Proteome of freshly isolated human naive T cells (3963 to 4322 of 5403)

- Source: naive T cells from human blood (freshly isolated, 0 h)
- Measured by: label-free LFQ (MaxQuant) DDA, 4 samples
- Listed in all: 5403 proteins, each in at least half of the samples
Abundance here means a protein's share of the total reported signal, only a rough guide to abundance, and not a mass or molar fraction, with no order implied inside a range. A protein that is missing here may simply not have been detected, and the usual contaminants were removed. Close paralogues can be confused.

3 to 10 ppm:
{"symbol": "ABAT", "protein": "4-aminobutyrate aminotransferase, mitochondrial"}
{"symbol": "ABHD12", "protein": "Lysophosphatidylserine lipase ABHD12"}
{"symbol": "ABHD16A", "protein": "Phosphatidylserine lipase ABHD16A"}
{"symbol": "ABRAXAS1", "protein": "BRCA1-A complex subunit Abraxas 1"}
{"symbol": "ACD", "protein": "Adrenocortical dysplasia protein homolog"}
{"symbol": "ACOT7", "protein": "Cytosolic acyl coenzyme A thioester hydrolase"}
{"symbol": "ADD2", "protein": "Beta-adducin"}
{"symbol": "AFF4", "protein": "AF4/FMR2 family member 4"}
{"symbol": "AFG2B", "protein": "ATPase family gene 2 protein homolog B"}
{"symbol": "AGPAT3", "protein": "1-acyl-sn-glycerol-3-phosphate acyltransferase gamma"}
{"symbol": "AHCYL2", "protein": "Adenosylhomocysteinase 3"}
{"symbol": "AKAP11", "protein": "A-kinase anchor protein 11"}
{"symbol": "ANAPC5", "protein": "Anaphase-promoting complex subunit 5"}
{"symbol": "ANKZF1", "protein": "tRNA endonuclease ANKZF1"}
{"symbol": "AP1S1", "protein": "AP-1 complex subunit sigma-1A"}
{"symbol": "AP4S1", "protein": "AP-4 complex subunit sigma-1"}
{"symbol": "AP5Z1", "protein": "AP-5 complex subunit zeta-1"}
{"symbol": "APCS", "protein": "Serum amyloid P-component"}
{"symbol": "APTX", "protein": "Aprataxin"}
{"symbol": "ARFGAP3", "protein": "ADP-ribosylation factor GTPase-activating protein 3"}
{"symbol": "ATP1A2", "protein": "Sodium/potassium-transporting ATPase subunit alpha-2"}
{"symbol": "ATPAF2", "protein": "ATP synthase mitochondrial F1 complex assembly factor 2"}
{"symbol": "AVL9", "protein": "Late secretory pathway protein AVL9 homolog"}
{"symbol": "BANP", "protein": "Protein BANP"}
{"symbol": "BAZ1A", "protein": "Bromodomain adjacent to zinc finger domain protein 1A"}
{"symbol": "BCL7B", "protein": "B-cell CLL/lymphoma 7 protein family member B"}
{"symbol": "BNIP1", "protein": "Vesicle transport protein SEC20"}
{"symbol": "BRD7", "protein": "Bromodomain-containing protein 7"}
{"symbol": "BRMS1", "protein": "Breast cancer metastasis-suppressor 1"}
{"symbol": "BSG", "protein": "Basigin"}
{"symbol": "C15orf40", "protein": "UPF0235 protein C15orf40"}
{"symbol": "C1orf52", "protein": "UPF0690 protein C1orf52"}
{"symbol": "C8orf33", "protein": "UPF0488 protein C8orf33"}
{"symbol": "C8orf82", "protein": "UPF0598 protein C8orf82"}
{"symbol": "CARD16", "protein": "Caspase recruitment domain-containing protein 16"}
{"symbol": "CARD19", "protein": "Caspase recruitment domain-containing protein 19"}
{"symbol": "CBLL1", "protein": "E3 ubiquitin-protein ligase Hakai"}
{"symbol": "CBX4", "protein": "E3 SUMO-protein ligase CBX4"}
{"symbol": "CCDC88C", "protein": "Protein Daple"}
{"symbol": "CCNH", "protein": "Cyclin-H"}
{"symbol": "CCNL1", "protein": "Cyclin-L1"}
{"symbol": "CCNY", "protein": "Cyclin-Y"}
{"symbol": "CDC27", "protein": "Cell division cycle protein 27 homolog"}
{"symbol": "CDC37L1", "protein": "Hsp90 co-chaperone Cdc37-like 1"}
{"symbol": "CDK13", "protein": "Cyclin-dependent kinase 13"}
{"symbol": "CEP43", "protein": "Centrosomal protein 43"}
{"symbol": "CERS2", "protein": "Ceramide synthase 2"}
{"symbol": "CFAP298", "protein": "Cilia- and flagella-associated protein 298"}
{"symbol": "CFAP53", "protein": "Cilia- and flagella-associated protein 53"}
{"symbol": "CHP1", "protein": "Calcineurin B homologous protein 1"}
{"symbol": "CHRAC1", "protein": "Chromatin accessibility complex protein 1"}
{"symbol": "CIZ1", "protein": "Cip1-interacting zinc finger protein"}
{"symbol": "CLN6", "protein": "Ceroid-lipofuscinosis neuronal protein 6"}
{"symbol": "CLPX", "protein": "ATP-dependent clpX-like chaperone, mitochondrial"}
{"symbol": "CNOT11", "protein": "CCR4-NOT transcription complex subunit 11"}
{"symbol": "COA3", "protein": "Cytochrome c oxidase assembly factor 3 homolog, mitochondrial"}
{"symbol": "COA4", "protein": "Cytochrome c oxidase assembly factor 4 homolog, mitochondrial"}
{"symbol": "COG1", "protein": "Conserved oligomeric Golgi complex subunit 1"}
{"symbol": "COG2", "protein": "Conserved oligomeric Golgi complex subunit 2"}
{"symbol": "COG3", "protein": "Conserved oligomeric Golgi complex subunit 3"}
{"symbol": "COG5", "protein": "Conserved oligomeric Golgi complex subunit 5"}
{"symbol": "COMMD6", "protein": "COMM domain-containing protein 6"}
{"symbol": "COQ7", "protein": "NADPH-dependent 3-demethoxyubiquinone 3-hydroxylase, mitochondrial"}
{"symbol": "CREBRF", "protein": "CREB3 regulatory factor"}
{"symbol": "CUSTOS", "protein": "Protein CUSTOS"}
{"symbol": "DAD1", "protein": "Dolichyl-diphosphooligosaccharide--protein glycosyltransferase subunit DAD1"}
{"symbol": "DCTD", "protein": "Deoxycytidylate deaminase"}
{"symbol": "DCTN5", "protein": "Dynactin subunit 5"}
{"symbol": "DDX10", "protein": "Probable ATP-dependent RNA helicase DDX10"}
{"symbol": "DDX3Y", "protein": "ATP-dependent RNA helicase DDX3Y"}
{"symbol": "DENND10/DENND10P1", "protein": "DENN domain-containing protein 10"}
{"symbol": "DENND4B", "protein": "DENN domain-containing protein 4B"}
{"symbol": "DHODH", "protein": "Dihydroorotate dehydrogenase (quinone), mitochondrial"}
{"symbol": "DHX37", "protein": "Probable ATP-dependent RNA helicase DHX37"}
{"symbol": "DOHH", "protein": "Deoxyhypusine hydroxylase"}
{"symbol": "DOK1", "protein": "Docking protein 1"}
{"symbol": "DUS1L", "protein": "tRNA-dihydrouridine(16/17) synthase [NAD(P)(+)]-like"}
{"symbol": "DUSP23", "protein": "Dual specificity protein phosphatase 23"}
{"symbol": "DUSP3", "protein": "Dual specificity protein phosphatase 3"}
{"symbol": "EGLN1", "protein": "Egl nine homolog 1"}
{"symbol": "EHBP1L1", "protein": "EH domain-binding protein 1-like protein 1"}
{"symbol": "EHMT2", "protein": "Histone-lysine N-methyltransferase EHMT2"}
{"symbol": "ELF2", "protein": "ETS-related transcription factor Elf-2"}
{"symbol": "EMC2", "protein": "ER membrane protein complex subunit 2"}
{"symbol": "EMC7", "protein": "Endoplasmic reticulum membrane protein complex subunit 7"}
{"symbol": "EMSY", "protein": "BRCA2-interacting transcriptional repressor EMSY"}
{"symbol": "ENDOG", "protein": "Endonuclease G, mitochondrial"}
{"symbol": "ERCC4", "protein": "DNA repair endonuclease XPF"}
{"symbol": "ERG28", "protein": "Ergosterol biosynthetic protein 28 homolog"}
{"symbol": "EXOC6B", "protein": "Exocyst complex component 6B"}
{"symbol": "F11R", "protein": "Junctional adhesion molecule A"}
{"symbol": "FN3K", "protein": "Fructosamine-3-kinase"}
{"symbol": "GABPB2", "protein": "GA-binding protein subunit beta-2"}
{"symbol": "GAMT", "protein": "Guanidinoacetate N-methyltransferase"}
{"symbol": "GCFC2", "protein": "Intron Large complex component GCFC2"}
{"symbol": "GEMIN4", "protein": "Gem-associated protein 4"}
{"symbol": "GFM2", "protein": "Ribosome-releasing factor 2, mitochondrial"}
{"symbol": "GHITM", "protein": "Growth hormone-inducible transmembrane protein"}
{"symbol": "GNL2", "protein": "Nucleolar GTP-binding protein 2"}
{"symbol": "GOLGA5", "protein": "Golgin subfamily A member 5"}
{"symbol": "GOSR2", "protein": "Golgi SNAP receptor complex member 2"}
{"symbol": "GPHN", "protein": "Gephyrin"}
{"symbol": "GPRIN3", "protein": "G protein-regulated inducer of neurite outgrowth 3"}
{"symbol": "GTF2E2", "protein": "Transcription initiation factor IIE subunit beta"}
{"symbol": "GTF2H1", "protein": "General transcription factor IIH subunit 1"}
{"symbol": "GTF2H2C", "protein": "General transcription factor IIH subunit 2-like protein"}
{"symbol": "GTF2H3", "protein": "General transcription factor IIH subunit 3"}
{"symbol": "GTF3A", "protein": "Transcription factor IIIA"}
{"symbol": "GTF3C3", "protein": "General transcription factor 3C polypeptide 3"}
{"symbol": "GTPBP10", "protein": "GTP-binding protein 10"}
{"symbol": "H2AX", "protein": "Histone H2AX"}
{"symbol": "H6PD", "protein": "GDH/6PGL endoplasmic bifunctional protein"}
{"symbol": "HABP4", "protein": "Intracellular hyaluronan-binding protein 4"}
{"symbol": "HIVEP2", "protein": "Transcription factor HIVEP2"}
{"symbol": "HLA-F", "protein": "HLA class I histocompatibility antigen, alpha chain F"}
{"symbol": "HMBS", "protein": "Porphobilinogen deaminase"}
{"symbol": "HMGN5", "protein": "High mobility group nucleosome-binding domain-containing protein 5"}
{"symbol": "HS1BP3", "protein": "HCLS1-binding protein 3"}
{"symbol": "HTRA2", "protein": "Serine protease HTRA2, mitochondrial"}
{"symbol": "HUS1", "protein": "Checkpoint protein HUS1"}
{"symbol": "IFIT2", "protein": "Interferon-induced protein with tetratricopeptide repeats 2"}
{"symbol": "IFT27", "protein": "Intraflagellar transport protein 27 homolog"}
{"symbol": "IGHV3-72", "protein": "Immunoglobulin heavy variable 3-72"}
{"symbol": "IGKV3-15", "protein": "Immunoglobulin kappa variable 3-15"}
{"symbol": "IGKV3D-11/IGKV3-11", "protein": "Immunoglobulin kappa variable 3D-11"}
{"symbol": "IGLV3-21", "protein": "Immunoglobulin lambda variable 3-21"}
{"symbol": "IL7R", "protein": "Interleukin-7 receptor subunit alpha"}
{"symbol": "IMPACT", "protein": "Protein IMPACT"}
{"symbol": "INTS12", "protein": "Integrator complex subunit 12"}
{"symbol": "IPO11", "protein": "Importin-11"}
{"symbol": "ISG20L2", "protein": "Interferon-stimulated 20 kDa exonuclease-like 2"}
{"symbol": "JUND", "protein": "Transcription factor JunD"}
{"symbol": "KANSL3", "protein": "KAT8 regulatory NSL complex subunit 3"}
{"symbol": "KATNA1", "protein": "Katanin p60 ATPase-containing subunit A1"}
{"symbol": "KCNAB2", "protein": ""}
{"symbol": "KCTD12", "protein": "BTB/POZ domain-containing protein KCTD12"}
{"symbol": "KHDC4", "protein": "KH homology domain-containing protein 4"}
{"symbol": "KLF3", "protein": "Krueppel-like factor 3"}
{"symbol": "KLHL22", "protein": "Kelch-like protein 22"}
{"symbol": "KTI12", "protein": "Protein KTI12 homolog"}
{"symbol": "LAMP2", "protein": "Lysosome-associated membrane glycoprotein 2"}
{"symbol": "LAT", "protein": "Linker for activation of T-cells family member 1"}
{"symbol": "LCAT", "protein": "Phosphatidylcholine-sterol acyltransferase"}
{"symbol": "LDAH", "protein": "Lipid droplet-associated hydrolase"}
{"symbol": "LENG1", "protein": "Leukocyte receptor cluster member 1"}
{"symbol": "LETMD1", "protein": "LETM1 domain-containing protein 1"}
{"symbol": "LGALS3BP", "protein": "Galectin-3-binding protein"}
{"symbol": "LGALS9", "protein": "Galectin-9"}
{"symbol": "LNPK", "protein": "Endoplasmic reticulum junction formation protein lunapark"}
{"symbol": "LOC728743", "protein": "C2H2-type domain-containing protein"}
{"symbol": "LPCAT1", "protein": "Lysophosphatidylcholine acyltransferase 1"}
{"symbol": "LPCAT3", "protein": "Lysophospholipid acyltransferase 5"}
{"symbol": "LRIF1", "protein": "Ligand-dependent nuclear receptor-interacting factor 1"}
{"symbol": "LRRC57", "protein": "Leucine-rich repeat-containing protein 57"}
{"symbol": "LSM12", "protein": "Protein LSM12"}
{"symbol": "LSM14B", "protein": "Protein LSM14 homolog B"}
{"symbol": "LUC7L", "protein": "Putative RNA-binding protein Luc7-like 1"}
{"symbol": "MAN2B1", "protein": "Lysosomal alpha-mannosidase"}
{"symbol": "MAP3K2", "protein": "Mitogen-activated protein kinase kinase kinase 2"}
{"symbol": "MARCHF5", "protein": "E3 ubiquitin-protein ligase MARCHF5"}
{"symbol": "MARS2", "protein": "Methionine--tRNA ligase, mitochondrial"}
{"symbol": "MCRS1", "protein": "Microspherule protein 1"}
{"symbol": "MDM1", "protein": "Nuclear protein MDM1"}
{"symbol": "MEAF6", "protein": "Chromatin modification-related protein MEAF6"}
{"symbol": "MECR", "protein": "Enoyl-[acyl-carrier-protein] reductase, mitochondrial"}
{"symbol": "MED4", "protein": "Mediator of RNA polymerase II transcription subunit 4"}
{"symbol": "Mgu", "protein": "Uroporphyrinogen-III synthase"}
{"symbol": "MICOS10", "protein": "MICOS complex subunit MIC10"}
{"symbol": "MINDY1", "protein": "Ubiquitin carboxyl-terminal hydrolase MINDY-1"}
{"symbol": "MINK1", "protein": "Misshapen-like kinase 1"}
{"symbol": "MITD1", "protein": "MIT domain-containing protein 1"}
{"symbol": "MMGT1", "protein": "ER membrane protein complex subunit 5"}
{"symbol": "MMRN2", "protein": "Multimerin-2"}
{"symbol": "MON1B", "protein": "Vacuolar fusion protein MON1 homolog B"}
{"symbol": "MON2", "protein": "Protein MON2 homolog"}
{"symbol": "MRPL20", "protein": "Large ribosomal subunit protein bL20m"}
{"symbol": "MRPL21", "protein": "Large ribosomal subunit protein bL21m"}
{"symbol": "MRPL30", "protein": "Large ribosomal subunit protein uL30m"}
{"symbol": "MRPL33", "protein": "Large ribosomal subunit protein bL33m"}
{"symbol": "MRPL35", "protein": "Large ribosomal subunit protein bL35m"}
{"symbol": "MRPL53", "protein": "Large ribosomal subunit protein mL53"}
{"symbol": "MRPL54", "protein": "Large ribosomal subunit protein mL54"}
{"symbol": "MRPL55", "protein": "Large ribosomal subunit protein mL55"}
{"symbol": "MRPL57", "protein": "Large ribosomal subunit protein mL63"}
{"symbol": "MRPS11", "protein": "Small ribosomal subunit protein uS11m"}
{"symbol": "MRPS12", "protein": "Small ribosomal subunit protein uS12m"}
{"symbol": "MRPS14", "protein": "Small ribosomal subunit protein uS14m"}
{"symbol": "MRPS18A", "protein": "Large ribosomal subunit protein mL66"}
{"symbol": "MRPS24", "protein": "Small ribosomal subunit protein uS3m"}
{"symbol": "MRPS33", "protein": "Small ribosomal subunit protein mS33"}
{"symbol": "MSL1", "protein": "Male-specific lethal 1 homolog"}
{"symbol": "MTCH1", "protein": "Mitochondrial carrier homolog 1"}
{"symbol": "MTFR1L", "protein": "Mitochondrial fission regulator 1-like"}
{"symbol": "MTHFD1L", "protein": "Monofunctional C1-tetrahydrofolate synthase, mitochondrial"}
{"symbol": "MTIF3", "protein": "Translation initiation factor IF-3, mitochondrial"}
{"symbol": "MTMR9", "protein": "Myotubularin-related protein 9"}
{"symbol": "MTR", "protein": "Methionine synthase"}
{"symbol": "MTRES1", "protein": "Mitochondrial transcription rescue factor 1"}
{"symbol": "MYADM", "protein": "Myeloid-associated differentiation marker"}
{"symbol": "MYH10", "protein": "Myosin-10"}
{"symbol": "MYO1C", "protein": "Unconventional myosin-Ic"}
{"symbol": "NAT1", "protein": "Arylamine N-acetyltransferase 1"}
{"symbol": "NBEAL2", "protein": "Neurobeachin-like protein 2"}
{"symbol": "NCDN", "protein": "Neurochondrin"}
{"symbol": "NCOR2", "protein": "Nuclear receptor corepressor 2"}
{"symbol": "NEDD1", "protein": "Protein NEDD1"}
{"symbol": "NENF", "protein": "Neudesin"}
{"symbol": "NFATC3", "protein": "Nuclear factor of activated T-cells, cytoplasmic 3"}
{"symbol": "NFU1", "protein": "NFU1 iron-sulfur cluster scaffold homolog, mitochondrial"}
{"symbol": "NFXL1", "protein": "NF-X1-type zinc finger protein NFXL1"}
{"symbol": "NFYA", "protein": "Nuclear transcription factor Y subunit alpha"}
{"symbol": "NIBAN2", "protein": "Protein Niban 2"}
{"symbol": "NIN", "protein": "Ninein"}
{"symbol": "NME7", "protein": "Nucleoside diphosphate kinase homolog 7"}
{"symbol": "NRM", "protein": "Nurim"}
{"symbol": "NSA2", "protein": "Ribosome biogenesis protein NSA2 homolog"}
{"symbol": "NSDHL", "protein": "Sterol-4-alpha-carboxylate 3-dehydrogenase, decarboxylating"}
{"symbol": "NSMCE1", "protein": "Non-structural maintenance of chromosomes element 1 homolog"}
{"symbol": "NSMCE3", "protein": "Non-structural maintenance of chromosomes element 3 homolog"}
{"symbol": "NUDT1", "protein": "Oxidized purine nucleoside triphosphate hydrolase"}
{"symbol": "NUDT16", "protein": "U8 snoRNA-decapping enzyme"}
{"symbol": "NUDT3", "protein": "Diphosphoinositol polyphosphate phosphohydrolase 1"}
{"symbol": "OPA3", "protein": "Optic atrophy 3 protein"}
{"symbol": "ORAI1", "protein": "Calcium release-activated calcium channel protein 1"}
{"symbol": "OSBPL11", "protein": "Oxysterol-binding protein-related protein 11"}
{"symbol": "OSBPL9", "protein": "Oxysterol-binding protein-related protein 9"}
{"symbol": "OTUD6B", "protein": "Deubiquitinase OTUD6B"}
{"symbol": "OXA1L", "protein": "Mitochondrial inner membrane protein OXA1L"}
{"symbol": "P2RY8", "protein": "S-geranylgeranyl-glutathione receptor P2RY8"}
{"symbol": "PAIP2", "protein": "Polyadenylate-binding protein-interacting protein 2"}
{"symbol": "PARP16", "protein": "Protein mono-ADP-ribosyltransferase PARP16"}
{"symbol": "PARS2", "protein": "Probable proline--tRNA ligase, mitochondrial"}
{"symbol": "PATL1", "protein": "Protein PAT1 homolog 1"}
{"symbol": "PCM1", "protein": "Pericentriolar material 1 protein"}
{"symbol": "PECAM1", "protein": "Platelet endothelial cell adhesion molecule"}
{"symbol": "PEX14", "protein": "Peroxisomal membrane protein PEX14"}
{"symbol": "PFKFB3", "protein": "6-phosphofructo-2-kinase/fructose-2,6-bisphosphatase 3"}
{"symbol": "PHKA2", "protein": "Phosphorylase b kinase regulatory subunit alpha, liver isoform"}
{"symbol": "PHKG2", "protein": "Phosphorylase b kinase gamma catalytic chain, liver/testis isoform"}
{"symbol": "PI4KA", "protein": "Phosphatidylinositol 4-kinase alpha"}
{"symbol": "PIAS1", "protein": "E3 SUMO-protein ligase PIAS1"}
{"symbol": "PIGT", "protein": "GPI-anchor transamidase component PIGT"}
{"symbol": "PLCD1", "protein": "1-phosphatidylinositol 4,5-bisphosphate phosphodiesterase delta-1"}
{"symbol": "PLEKHF2", "protein": "Pleckstrin homology domain-containing family F member 2"}
{"symbol": "POC1B", "protein": "POC1 centriolar protein homolog B"}
{"symbol": "POLD4", "protein": "DNA polymerase delta subunit 4"}
{"symbol": "POLG", "protein": "DNA polymerase subunit gamma-1"}
{"symbol": "POLR2F", "protein": "DNA-directed RNA polymerases I, II, and III subunit RPABC2"}
{"symbol": "POLR3D", "protein": "DNA-directed RNA polymerase III subunit RPC4"}
{"symbol": "POLR3E", "protein": "DNA-directed RNA polymerase III subunit RPC5"}
{"symbol": "POP7", "protein": "Ribonuclease P protein subunit p20"}
{"symbol": "PRPF18", "protein": "Pre-mRNA-splicing factor 18"}
{"symbol": "PSMG3", "protein": "Proteasome assembly chaperone 3"}
{"symbol": "PSPH", "protein": "Phosphoserine phosphatase"}
{"symbol": "PTPN18", "protein": "Tyrosine-protein phosphatase non-receptor type 18"}
{"symbol": "PTPRJ", "protein": "Receptor-type tyrosine-protein phosphatase eta"}
{"symbol": "QTRT2", "protein": "Queuine tRNA-ribosyltransferase accessory subunit 2"}
{"symbol": "RAB24", "protein": "Ras-related protein Rab-24"}
{"symbol": "RABL2B/RABL2A", "protein": "Rab-like protein 2B"}
{"symbol": "RABL3", "protein": "Rab-like protein 3"}
{"symbol": "RANGRF", "protein": "Ran guanine nucleotide release factor"}
{"symbol": "RAP2C", "protein": "Ras-related protein Rap-2c"}
{"symbol": "RASGRP1", "protein": "RAS guanyl-releasing protein 1"}
{"symbol": "RBM45", "protein": "RNA-binding protein 45"}
{"symbol": "RCC1L", "protein": "RCC1-like G exchanging factor-like protein"}
{"symbol": "RCN1", "protein": "Reticulocalbin-1"}
{"symbol": "RCOR3", "protein": "REST corepressor 3"}
{"symbol": "REXO4", "protein": "RNA exonuclease 4"}
{"symbol": "RHOH", "protein": "Rho-related GTP-binding protein RhoH"}
{"symbol": "RINT1", "protein": "RAD50-interacting protein 1"}
{"symbol": "RLIG1", "protein": "RNA ligase 1"}
{"symbol": "RPAIN", "protein": "RPA-interacting protein"}
{"symbol": "RPRD1A", "protein": "Regulation of nuclear pre-mRNA domain-containing protein 1A"}
{"symbol": "RXRB", "protein": "Retinoic acid receptor RXR-beta"}
{"symbol": "RYBP", "protein": "RING1 and YY1-binding protein"}
{"symbol": "SARAF", "protein": "Store-operated calcium entry-associated regulatory factor"}
{"symbol": "SCAMP1", "protein": "Secretory carrier-associated membrane protein 1"}
{"symbol": "SCARB2", "protein": "Lysosome membrane protein 2"}
{"symbol": "SCCPDH", "protein": "Saccharopine dehydrogenase-like oxidoreductase"}
{"symbol": "SCUBE1", "protein": "Signal peptide, CUB and EGF-like domain-containing protein 1"}
{"symbol": "SELENOW", "protein": "Selenoprotein W"}
{"symbol": "SERF2", "protein": "Small EDRK-rich factor 2"}
{"symbol": "SERPINH1", "protein": "Serpin H1"}
{"symbol": "SETD1B", "protein": "Histone-lysine N-methyltransferase SETD1B"}
{"symbol": "SETDB1", "protein": "Histone-lysine N-methyltransferase SETDB1"}
{"symbol": "SIRPG", "protein": "Signal-regulatory protein gamma"}
{"symbol": "SLU7", "protein": "Pre-mRNA-splicing factor SLU7"}
{"symbol": "SMG1", "protein": "Serine/threonine-protein kinase SMG1"}
{"symbol": "SMIM20", "protein": "Small integral membrane protein 20"}
{"symbol": "SNF8", "protein": "Vacuolar-sorting protein SNF8"}
{"symbol": "SNX18", "protein": "Sorting nexin-18"}
{"symbol": "SPG21", "protein": "Maspardin"}
{"symbol": "SPOCK2", "protein": "Testican-2"}
{"symbol": "SPRYD3", "protein": "SPRY domain-containing protein 3"}
{"symbol": "SPTLC1", "protein": "Serine palmitoyltransferase 1"}
{"symbol": "STAP1", "protein": "Signal-transducing adaptor protein 1"}
{"symbol": "STX8", "protein": "Syntaxin-8"}
{"symbol": "SUN1", "protein": "SUN domain-containing protein 1"}
{"symbol": "SYNJ2", "protein": "Synaptojanin-2"}
{"symbol": "TAB2", "protein": "TGF-beta-activated kinase 1 and MAP3K7-binding protein 2"}
{"symbol": "TADA1", "protein": "Transcriptional adapter 1"}
{"symbol": "TAF5L", "protein": "TAF5-like RNA polymerase II p300/CBP-associated factor-associated factor 65 kDa subunit 5L"}
{"symbol": "TAPBPL", "protein": "Tapasin-related protein"}
{"symbol": "TASP1", "protein": "Threonine aspartase 1"}
{"symbol": "TBCC", "protein": "Tubulin-specific chaperone C"}
{"symbol": "TBCE", "protein": "Tubulin-specific chaperone E"}
{"symbol": "TBP/TBPL2", "protein": "TATA-box-binding protein"}
{"symbol": "TDRKH", "protein": "Tudor and KH domain-containing protein"}
{"symbol": "TEP1", "protein": "Telomerase protein component 1"}
{"symbol": "TESPA1", "protein": "Protein TESPA1"}
{"symbol": "THAP12", "protein": "52 kDa repressor of the inhibitor of the protein kinase"}
{"symbol": "THUMPD3", "protein": "tRNA (guanine(6)-N(2))-methyltransferase THUMP3"}
{"symbol": "TIGAR", "protein": "Fructose-2,6-bisphosphatase TIGAR"}
{"symbol": "TIMM22", "protein": "Mitochondrial import inner membrane translocase subunit Tim22"}
{"symbol": "TMBIM6", "protein": "Bax inhibitor 1"}
{"symbol": "TMEM126A", "protein": "Transmembrane protein 126A"}
{"symbol": "TMEM201", "protein": "Transmembrane protein 201"}
{"symbol": "TMEM209", "protein": "Transmembrane protein 209"}
{"symbol": "TMEM245", "protein": "Transmembrane protein 245"}
{"symbol": "TMEM30A", "protein": "Cell cycle control protein 50A"}
{"symbol": "TMEM70", "protein": "Transmembrane protein 70, mitochondrial"}
{"symbol": "TMUB1", "protein": "Transmembrane and ubiquitin-like domain-containing protein 1"}
{"symbol": "TOE1", "protein": "Target of EGR1 protein 1"}
{"symbol": "TOMM34", "protein": "Mitochondrial import receptor subunit TOM34"}
{"symbol": "TOX4", "protein": "TOX high mobility group box family member 4"}
{"symbol": "TRAF1", "protein": "TNF receptor-associated factor 1"}
{"symbol": "TRAPPC11", "protein": "Trafficking protein particle complex subunit 11"}
{"symbol": "TRAPPC2/TRAPPC2B", "protein": "Trafficking protein particle complex subunit 2"}
{"symbol": "TTC9C", "protein": "Tetratricopeptide repeat protein 9C"}
{"symbol": "TUBB2B", "protein": "Tubulin beta-2B chain"}
{"symbol": "TUT7", "protein": "Terminal uridylyltransferase 7"}
{"symbol": "TXLNG", "protein": "Gamma-taxilin"}
{"symbol": "UBE2A", "protein": "Ubiquitin-conjugating enzyme E2 A"}
{"symbol": "UBE2B", "protein": "Ubiquitin-conjugating enzyme E2 B"}
{"symbol": "UBE2E1", "protein": "Ubiquitin-conjugating enzyme E2 E1"}
{"symbol": "UBE2Q1", "protein": "Ubiquitin-conjugating enzyme E2 Q1"}
{"symbol": "UBP1", "protein": "Upstream-binding protein 1"}
{"symbol": "UQCC1", "protein": "Ubiquinol-cytochrome c reductase complex assembly factor 1"}
{"symbol": "URB2", "protein": "Unhealthy ribosome biogenesis protein 2 homolog"}
{"symbol": "URI1", "protein": "Unconventional prefoldin RPB5 interactor 1"}
{"symbol": "USP25", "protein": "Ubiquitin carboxyl-terminal hydrolase 25"}
{"symbol": "UTRN", "protein": "Utrophin"}
{"symbol": "VPS37A", "protein": "Vacuolar protein sorting-associated protein 37A"}
{"symbol": "VPS37B", "protein": "Vacuolar protein sorting-associated protein 37B"}
{"symbol": "WARS2", "protein": "Tryptophan--tRNA ligase, mitochondrial"}
{"symbol": "WDR45", "protein": "WD repeat domain phosphoinositide-interacting protein 4"}
{"symbol": "WDR7", "protein": "WD repeat-containing protein 7"}
{"symbol": "WIZ", "protein": "WIZ zinc finger"}
{"symbol": "WRAP53", "protein": "Telomerase Cajal body protein 1"}
{"symbol": "XRCC4", "protein": "DNA repair protein XRCC4"}
{"symbol": "YIPF5", "protein": "Protein YIPF5"}
{"symbol": "YPEL5", "protein": "Protein yippee-like 5"}
{"symbol": "ZBTB14", "protein": "Zinc finger and BTB domain-containing protein 14"}
{"symbol": "ZBTB17", "protein": "Zinc finger and BTB domain-containing protein 17"}
{"symbol": "ZC3H12A", "protein": "Endoribonuclease ZC3H12A"}
{"symbol": "ZC3H6", "protein": "Zinc finger CCCH domain-containing protein 6"}
{"symbol": "ZC3H7A", "protein": "Zinc finger CCCH domain-containing protein 7A"}
{"symbol": "ZNF101", "protein": "Zinc finger protein 101"}
{"symbol": "ZNF346", "protein": "Zinc finger protein 346"}
{"symbol": "ZNF428", "protein": "Zinc finger protein 428"}